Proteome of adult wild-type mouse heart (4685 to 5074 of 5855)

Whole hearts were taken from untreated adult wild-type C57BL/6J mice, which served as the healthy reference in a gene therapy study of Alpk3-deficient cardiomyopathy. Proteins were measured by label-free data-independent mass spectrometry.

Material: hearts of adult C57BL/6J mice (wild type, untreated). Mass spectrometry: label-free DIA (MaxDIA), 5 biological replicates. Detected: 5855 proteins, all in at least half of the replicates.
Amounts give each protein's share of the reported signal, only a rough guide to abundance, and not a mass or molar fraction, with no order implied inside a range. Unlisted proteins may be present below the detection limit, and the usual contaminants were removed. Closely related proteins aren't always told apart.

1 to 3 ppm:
gene,name
Aar2,Protein AAR2 homolog
Abca6,ATP-binding cassette sub-family A member 6
Abcd4,Lysosomal cobalamin transporter ABCD4
Abtb2,Ankyrin repeat and BTB/POZ domain-containing protein 2
Acot8,Acyl-coenzyme A thioesterase 8
Actn3,Alpha-actinin-3
Adam15,Disintegrin and metalloproteinase domain-containing protein 15
Adam17,Disintegrin and metalloproteinase domain-containing protein 17
Adissp,Adipose-secreted signaling protein
Adnp,Activity-dependent neuroprotector homeobox protein
Agpat1,1-acyl-sn-glycerol-3-phosphate acyltransferase alpha
Akap8,A-kinase anchor protein 8
Akr1c14,3-alpha-hydroxysteroid dehydrogenase type 1
Akr1c6,Estradiol 17 beta-dehydrogenase 5
Alg10b,"Dol-P-Glc:Glc(2)Man(9)GlcNAc(2)-PP-Dol alpha-1,2-glucosyltransferase"
Amdhd2,N-acetylglucosamine-6-phosphate deacetylase
Ampd2,AMP deaminase 2
Anapc1,Anaphase-promoting complex subunit 1
Angptl2,Angiopoietin-related protein 2
Ano6,Anoctamin-6
Ap1s1,AP-1 complex subunit sigma-1A
Ap3s1,AP-3 complex subunit sigma-1
Apcs,Serum amyloid P-component
Arfgap3,ADP-ribosylation factor GTPase-activating protein 3
Arhgap12,Rho GTPase-activating protein 12
Arhgap35,Rho GTPase-activating protein 35
Armh3,Armadillo-like helical domain-containing protein 3
Atf6,Cyclic AMP-dependent transcription factor ATF-6 alpha
Atp6ap1,V-type proton ATPase subunit S1
Bcas2,Pre-mRNA-splicing factor SPF27
Bloc1s5,Biogenesis of lysosome-related organelles complex 1 subunit 5
Borcs6,BLOC-1-related complex subunit 6
Brk1,Protein BRICK1
Btd,Biotinidase
Bud31,Protein BUD31 homolog
C1qb,Complement C1q subcomponent subunit B
Ccdc167,Coiled-coil domain-containing protein 167
Ccdc9,Coiled-coil domain-containing protein 9
Cd5l,CD5 antigen-like
Cdkn2c,Cyclin-dependent kinase 4 inhibitor C
Celf2,CUGBP Elav-like family member 2
Cend1,Cell cycle exit and neuronal differentiation protein 1
Cfp,Properdin
Cgn,Cingulin
Cgnl1,Cingulin-like protein 1
Chd2,Chromodomain-helicase-DNA-binding protein 2
Cherp,Calcium homeostasis endoplasmic reticulum protein
Chmp7,Charged multivesicular body protein 7
Clec1b,C-type lectin domain family 1 member B
Cmtr1,Cap-specific mRNA (nucleoside-2'-O-)-methyltransferase 1
Cnbp,CCHC-type zinc finger nucleic acid binding protein
Cnot2,CCR4-NOT transcription complex subunit 2
Cnot3,CCR4-NOT transcription complex subunit 3
Cog6,Conserved oligomeric Golgi complex subunit 6
Colec12,Collectin-12
Commd4,COMM domain-containing protein 4
Comp/Thbs4,Cartilage oligomeric matrix protein
Copz2,Coatomer subunit zeta-2
Coq10b,"Coenzyme Q-binding protein COQ10 homolog B, mitochondrial"
Coq8b,"Atypical kinase COQ8B, mitochondrial"
Cox11,"Cytochrome c oxidase assembly protein COX11, mitochondrial"
Cox17,Cytochrome c oxidase copper chaperone
Cox18,"Cytochrome c oxidase assembly protein COX18, mitochondrial"
Cox4i2,"Cytochrome c oxidase subunit 4 isoform 2, mitochondrial"
Crocc2,Ciliary rootlet coiled-coil protein 2
Cryzl2,Quinone oxidoreductase-like protein 2
Csf1r,Macrophage colony-stimulating factor 1 receptor
Ctdp1,RNA polymerase II subunit A C-terminal domain phosphatase
Ctsl,Procathepsin L
Cuedc1,CUE domain-containing protein 1
Dbn1,Drebrin
Dclk1,Serine/threonine-protein kinase DCLK1
Ddx28,Probable ATP-dependent RNA helicase DDX28
Dennd3,DENN domain-containing protein 3
Dera,Deoxyribose-phosphate aldolase
Dgat2,Diacylglycerol O-acyltransferase 2
Dhx16,RNA helicase
Dlgap4,Disks large-associated protein 4
Dnaaf5,Dynein axonemal assembly factor 5
Dnajb12,DnaJ homolog subfamily B member 12
Dnajc1,DnaJ homolog subfamily C member 1
Dnajc15,DnaJ homolog subfamily C member 15
Dnajc21,DnaJ homolog subfamily C member 21
Dph5,Diphthine methyl ester synthase
Dpm1,Dolichol-phosphate mannosyltransferase subunit 1
Dusp28,Dual specificity phosphatase 28
Dvl1,Segment polarity protein dishevelled homolog DVL-1
Dyrk1a/Dyrk1b,Dual specificity tyrosine-phosphorylation-regulated kinase 1A
Ebp,"3-beta-hydroxysteroid-Delta(8),Delta(7)-isomerase"
Eef2k,Eukaryotic elongation factor 2 kinase
Efnb1,Ephrin-B1
Efnb3,Ephrin-B3
Ei24,Etoposide-induced protein 2.4
Eipr1,EARP and GARP complex-interacting protein 1
Elmo2,Engulfment and cell motility protein 2
Elmod2,ELMO domain-containing protein 2
Emc9,ER membrane protein complex subunit 9
Emg1,Ribosomal RNA small subunit methyltransferase NEP1
Engase,Cytosolic endo-beta-N-acetylglucosaminidase
Enpp6,Glycerophosphocholine cholinephosphodiesterase ENPP6
Ephb4,Ephrin type-B receptor 4
Epm2a,Laforin
Erg,Transcriptional regulator ERG
Erlin1,Erlin-1
Exoc3,Exocyst complex component 3
Exosc2,Exosome complex component RRP4
Exosc7,Exosome complex exonuclease RRP42
F9,Coagulation factor IX
Fabp1,"Fatty acid-binding protein, liver"
Fads3,Fatty acid desaturase 3
Fam120b,Constitutive coactivator of peroxisome proliferator-activated receptor gamma
Fam174b,Membrane protein FAM174B
Fam241b,Protein FAM241B
Far1,Fatty acyl-CoA reductase 1
Farp2,"FERM, ARHGEF and pleckstrin domain-containing protein 2"
Fcsk,L-fucose kinase
Fem1aa/Fem1al,Protein fem-1 homolog A-A
Fer,Tyrosine-protein kinase Fer
Fgd4,"FYVE, RhoGEF and PH domain-containing protein 4"
Fhip1a,FHF complex subunit HOOK-interacting protein 1A
Fhod1,FH1/FH2 domain-containing protein 1
Foxo3,Forkhead box protein O3
Fsd1l,FSD1-like protein
Galnt1,Polypeptide N-acetylgalactosaminyltransferase 1
Gatad2b,Transcriptional repressor p66-beta
Gatd1,Glutamine amidotransferase-like class 1 domain-containing protein 1
Gbp10,Guanylate-binding protein 10
Gck,Hexokinase-4
Gfpt2,Glutamine--fructose-6-phosphate aminotransferase [isomerizing] 2
Ghdc,GH3 domain-containing protein
Gm55359,"Predicted gene, 55359"
Gmeb1,Glucocorticoid modulatory element-binding protein 1
Gnaz,Guanine nucleotide-binding protein G(z) subunit alpha
Gnl3,Guanine nucleotide-binding protein-like 3
Gnptab,N-acetylglucosamine-1-phosphotransferase subunits alpha/beta
Gns,N-acetylglucosamine-6-sulfatase
Grwd1,Glutamate-rich WD repeat-containing protein 1
Gsdmd,Gasdermin-D
Gstt3,Glutathione S-transferase theta-3
Gtf3c1,General transcription factor 3C polypeptide 1
Gtpbp3,"5-taurinomethyluridine-[tRNA] synthase subunit GTPB3, mitochondrial"
Hbb-b1,Hemoglobin subunit beta-1
Hck,Tyrosine-protein kinase HCK
Hemk2,Methyltransferase HEMK2
Hexa,Beta-hexosaminidase subunit alpha
Hm13,Signal peptide peptidase
Hmcn2,Hemicentin-2
Hmgcs1,"Hydroxymethylglutaryl-CoA synthase, cytoplasmic"
Igfals,Insulin-like growth factor-binding protein complex acid labile subunit
Ighv6-3,Immunoglobulin heavy variable 6-3
Ighv7-1,Ig heavy chain V region M511
Igkv12-46,Immunoglobulin kappa variable 12-46
Igkv16-104,Immunoglobulin kappa variable 16-104
Igkv8-24,Immunoglobulin kappa chain variable 8-24
Iglc2/Iglc3,Ig lambda-2 chain C region
Ikbip,Inhibitor of nuclear factor kappa-B kinase-interacting protein
Il16,Pro-interleukin-16
Ilkap,Integrin-linked kinase-associated serine/threonine phosphatase 2C
Immp2l,Mitochondrial inner membrane protease subunit 2
Impdh1,Inosine-5'-monophosphate dehydrogenase 1
Inpp4b,"Type II inositol 3,4-bisphosphate 4-phosphatase"
Ints9,Integrator complex subunit 9
Irf2bpl,Probable E3 ubiquitin-protein ligase IRF2BPL
Itpr2,"Inositol 1,4,5-trisphosphate-gated calcium channel ITPR2"
Iws1,Protein IWS1 homolog
Jam3,Junctional adhesion molecule C
Jmjd7,Bifunctional peptidase and (3S)-lysyl hydroxylase Jmjd7
Jpt2,Jupiter microtubule associated homolog 2
Kct2,Keratinocyte-associated transmembrane protein 2
Kif15,Kinesin-like protein KIF15
Klhdc4,Kelch domain-containing protein 4
Krt19,"Keratin, type I cytoskeletal 19"
Larp4,La-related protein 4
Las1l,Ribosomal biogenesis protein LAS1L
Leng1,Leukocyte receptor cluster member 1 homolog
Lgals3,Galectin-3
Lrrc14b,Leucine-rich repeat-containing protein 14B
Lsm2,U6 snRNA-associated Sm-like protein LSm2
Ly6g6f,Ly6g6f protein
Maged1,Melanoma-associated antigen D1
Map1a,Microtubule-associated protein 1A
Map6,Microtubule-associated protein 6
Mapk8,Mitogen-activated protein kinase 8
Meis1/Meis2/Meis3,Homeobox protein Meis1
Mettl17,"Ribosome assembly protein METTL17, mitochondrial"
Mindy2,Ubiquitin carboxyl-terminal hydrolase MINDY-2
Mkln1,Muskelin
Mknk1,MAP kinase-interacting serine/threonine-protein kinase 1
Mon1a,Vacuolar fusion protein MON1 homolog A
Mospd2,Motile sperm domain-containing protein 2
Mrc2,C-type mannose receptor 2
Mrm1,"rRNA methyltransferase 1, mitochondrial"
Mrm2,"rRNA methyltransferase 2, mitochondrial"
Mrm3,"rRNA methyltransferase 3, mitochondrial"
Mrto4,mRNA turnover protein 4 homolog
Mtg1,Mitochondrial ribosome-associated GTPase 1
Mthfd2l,"Bifunctional methylenetetrahydrofolate dehydrogenase/cyclohydrolase 2, mitochondrial"
Mup3,Major urinary protein 3
Mvk,Mevalonate kinase
Mybpc2,"Myosin-binding protein C, fast-type"
Mycbp2,E3 ubiquitin-protein ligase MYCBP2
Naa30,N-alpha-acetyltransferase 30
Nagpa,N-acetylglucosamine-1-phosphodiester alpha-N-acetylglucosaminidase
Narf,Nuclear prelamin A recognition factor
Ncdn,Neurochondrin
Nckipsd,NCK-interacting protein with SH3 domain
Necap2,Adaptin ear-binding coat-associated protein 2
Nelfe,Negative elongation factor E
Nfib,Nuclear factor 1 B-type
Nfkb2,Nuclear factor NF-kappa-B p100 subunit
Nhp2,H/ACA ribonucleoprotein complex subunit 2
Nop16,Nucleolar protein 16
Nostrin,Nostrin
Npc1,NPC intracellular cholesterol transporter 1
Nr3c1,Glucocorticoid receptor
Ntmt1,N-terminal Xaa-Pro-Lys N-methyltransferase 1
Nubp1,Cytosolic Fe-S cluster assembly factor NUBP1
Orm2,Alpha-1-acid glycoprotein 2
P33monox,Putative monooxygenase p33MONOX
Pank1,Pantothenate kinase 1
Paox,Peroxisomal N(1)-acetyl-spermine/spermidine oxidase
Papss1,Bifunctional 3'-phosphoadenosine 5'-phosphosulfate synthase 1
Pard3,Partitioning defective 3 homolog
Parp14,Protein mono-ADP-ribosyltransferase PARP14
Pcmtd2,Protein-L-isoaspartate O-methyltransferase domain-containing protein 2
Pcolce,Procollagen C-endopeptidase enhancer 1
Pctp,Phosphatidylcholine transfer protein
Peak1,Inactive tyrosine-protein kinase PEAK1
Pex6,Peroxisomal ATPase PEX6
Pih1d1,PIH1 domain-containing protein 1
Pip5k1a,Phosphatidylinositol 4-phosphate 5-kinase type-1 alpha
Pip5k1c,Phosphatidylinositol 4-phosphate 5-kinase type-1 gamma
Pja2,E3 ubiquitin-protein ligase Praja-2
Plekhf1,Pleckstrin homology domain-containing family F member 1
Plekhh3,Pleckstrin homology domain-containing family H member 3
Plod2,"Procollagen-lysine,2-oxoglutarate 5-dioxygenase 2"
Plpp1,Phospholipid phosphatase 1
Plrg1,Pleiotropic regulator 1
Plscr3,Phospholipid scramblase 3
Pofut1,GDP-fucose protein O-fucosyltransferase 1
Polb,DNA polymerase beta
Polr2c,DNA-directed RNA polymerase II subunit RPB3
Polr2h,"DNA-directed RNA polymerases I, II, and III subunit RPABC3"
Polr3a,DNA-directed RNA polymerase subunit
Ppm1j,Protein phosphatase 1J
Ppp3cb,Serine/threonine-protein phosphatase 2B catalytic subunit beta isoform
Praf2,PRA1 family protein 2
Prkar2b,cAMP-dependent protein kinase type II-beta regulatory subunit
Psmd10,26S proteasome non-ATPase regulatory subunit 10
Ptcd1,"Pentatricopeptide repeat-containing protein 1, mitochondrial"
Ptdss1,Phosphatidylserine synthase 1
Pten,"Phosphatidylinositol 3,4,5-trisphosphate 3-phosphatase and dual-specificity protein phosphatase PTEN"
Ptpra,Receptor-type tyrosine-protein phosphatase alpha
Pum1,Pumilio homolog 1
Q5EBG8,Uncharacterized protein C1orf50 homolog
Q9D7E4,UPF0449 protein C19orf25 homolog
Qtrt1,Queuine tRNA-ribosyltransferase catalytic subunit 1
R3hdm1,R3H domain containing 1
Rab28,Ras-related protein Rab-28
Rab32,Ras-related protein Rab-32
Rabac1,Prenylated Rab acceptor protein 1
Raver1,Ribonucleoprotein PTB-binding 1
Rbbp5,Retinoblastoma-binding protein 5
Rbck1,RanBP-type and C3HC4-type zinc finger-containing protein 1
Rbks,Ribokinase
Rbm10,RNA-binding protein 10
Rbm17,Splicing factor 45
Rbm26,RNA-binding protein 26
Rbm7,RNA-binding protein 7
Rcc1l,RCC1-like G exchanging factor-like protein
Rcn3,Reticulocalbin-3
Reep1,Receptor expression-enhancing protein 1
Renbp,N-acylglucosamine 2-epimerase
Rex1bd,Required for excision 1-B domain-containing protein
Rgs10,Regulator of G-protein signaling 10
Rhoc,Rho-related GTP-binding protein RhoC
Riox2,Ribosomal oxygenase 2
Rit1,GTP-binding protein Rit1
Rnase4,Ribonuclease 4
Rnf207,RING finger protein 207
Rnps1,RNA-binding protein with serine-rich domain 1
Robo4,Roundabout homolog 4
Rogdi,Protein rogdi homolog
Rp2,Protein XRP2
Rpa2,Replication protein A 32 kDa subunit
Rpa3,Replication protein A 14 kDa subunit
Rprd2,Regulation of nuclear pre-mRNA domain-containing protein 2
Rpusd3,Mitochondrial mRNA pseudouridine synthase Rpusd3
Rrm1,Ribonucleoside-diphosphate reductase large subunit
Rrp1,Ribosomal RNA processing protein 1 homolog A
Rwdd4,RWD domain-containing protein 4
Rxrg/Rxra/Rxrb,Retinoic acid receptor RXR-gamma
S1pr1,Sphingosine 1-phosphate receptor 1
Sart1,U4/U6.U5 tri-snRNP-associated protein 1
Sat2,Thialysine N-epsilon-acetyltransferase
Sbk1,Serine/threonine-protein kinase SBK1
Sbk2,Serine/threonine-protein kinase SBK2
Scn7a,Sodium channel protein type 7 subunit alpha
Scrn1,Secernin-1
Sel1l,Protein sel-1 homolog 1
Senp8,Sentrin-specific protease 8
Serf2/Serf1,Small EDRK-rich factor 2
Sh2b1,SH2B adapter protein 1
Sh3bgrl2,SH3 domain-binding glutamic acid-rich-like protein 2
Sharpin,Sharpin
She,SH2 domain-containing adapter protein E
Sirpa,Tyrosine-protein phosphatase non-receptor type substrate 1
Slc26a6,Solute carrier family 26 member 6
Slc30a1,Proton-coupled zinc antiporter SLC30A1
Slc38a2,Sodium-coupled neutral amino acid symporter 2
Slc41a3,Solute carrier family 41 member 3
Slc4a4,Electrogenic sodium bicarbonate cotransporter 1
Slit2,Slit homolog 2 protein
Smarcal1,SWI/SNF-related matrix-associated actin-dependent regulator of chromatin subfamily A-like protein 1
Smarce1,SWI/SNF-related matrix-associated actin-dependent regulator of chromatin subfamily E member 1
Smug1,Single-strand selective monofunctional uracil DNA glycosylase
Sparc,SPARC
Sparcl1,SPARC-like protein 1
Specc1l,Cytospin-A
Srp19,Signal recognition particle 19 kDa protein
Srpk3,SRSF protein kinase 3
Srsf11,Serine and arginine-rich splicing factor 11
Ssr3,Translocon-associated protein subunit gamma
Sting1,Stimulator of interferon genes protein
Sts,Steryl-sulfatase
Stx5,Syntaxin-5
Sympk,Symplekin
Syn1,Synapsin-1
Syne3,Nesprin-3
Szrd1,SUZ RNA-binding domain-containing
Tafazzin,Tafazzin
Tdrd3,Tudor domain-containing protein 3
Tead1,Transcriptional enhancer factor TEF-1
Tecpr1,Tectonin beta-propeller repeat-containing protein 1
Thoc2,THO complex subunit 2
Tle5,TLE family member 5
Tll1,Tolloid-like protein 1
Tm9sf1,Transmembrane 9 superfamily member 1
Tmem106b,Transmembrane protein 106B
Tmem167a,Protein kish-A
Tmem214,Transmembrane protein 214
Tmem242,Transmembrane protein 242
Tmem263,Transmembrane protein 263
Tmem87a,Transmembrane protein 87A
Tmem9b,Transmembrane protein 9B
Tnfaip2,Tumor necrosis factor alpha-induced protein 2
Tom1l1,TOM1-like protein 1
Top3b,DNA topoisomerase 3-beta-1
Tprg1l,Tumor protein p63-regulated gene 1-like protein
Tprkb,EKC/KEOPS complex subunit Tprkb
Tra2a,Transformer-2 protein homolog alpha
Tradd,Tumor necrosis factor receptor type 1-associated DEATH domain protein
Trak2,"Trafficking protein, kinesin binding 2"
Trim32,E3 ubiquitin-protein ligase TRIM32
Trim47,E3 ubiquitin-protein ligase TRIM47
Trim7,E3 ubiquitin-protein ligase TRIM7
Trio,Triple functional domain protein
Trmt1,tRNA (guanine(26)-N(2))-dimethyltransferase
Trmt1l,tRNA (guanine(27)-N(2))-dimethyltransferase
Tsc22d3,TSC22 domain family protein 3
Tubb4a,Tubulin beta-4A chain
Tut7,Terminal uridylyltransferase 7
Txlna,Alpha-taxilin
Txndc15,Thioredoxin domain-containing protein 15
Ube3b,Ubiquitin-protein ligase E3B
Ubl3,Ubiquitin-like protein 3
Unc119b,Protein unc-119 homolog B
Uox,Uricase
Upf3b,UPF3 regulator of nonsense transcripts homolog B (yeast)
Urgcp,Up-regulator of cell proliferation
Urm1,Ubiquitin-related modifier 1
Usp12/Usp46,Ubiquitin carboxyl-terminal hydrolase 12
Vma22,Vacuolar ATPase assembly protein VMA22
Vps52,Vacuolar protein sorting-associated protein 52 homolog
Wapl,Wings apart-like protein homolog
Wbp11,WW domain-binding protein 11
Wdr20,WD repeat-containing protein 20
Wdr45b,WD repeat domain phosphoinositide-interacting protein 3
Wdr48,WD repeat-containing protein 48
Wipi2,WD repeat domain phosphoinositide-interacting protein 2
Xpo4,Exportin-4
Xrcc5,X-ray repair cross-complementing protein 5
Yif1b,Protein YIF1B
Yipf3,Protein YIPF3
Ythdf1,YTH domain-containing family protein 1
Yy1,Transcriptional repressor protein YY1
Zc3h4,Zinc finger CCCH domain-containing protein 4
Zdhhc5,Palmitoyltransferase ZDHHC5
Zfpl1,Zinc finger protein-like 1
Znf22,Zinc finger protein 22